**PA3079 (SSD domain-containing protein), Pseudomonas aeruginosa**

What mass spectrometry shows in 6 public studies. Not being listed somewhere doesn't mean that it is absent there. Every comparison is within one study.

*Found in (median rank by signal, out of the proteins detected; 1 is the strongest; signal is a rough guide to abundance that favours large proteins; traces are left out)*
• cultured cells	no. 1700 of 3800 (5 studies, 1100 to 2400)
• cultured cells (Pseudomonas aeruginosa with Pseudomonas phage phiKZ)	no. 1800 of 3300 (1 study)
• cultured cells (Pseudomonas aeruginosa with Pseudomonas phage WCHPA-P1)	no. 2200 of 3400 (1 study)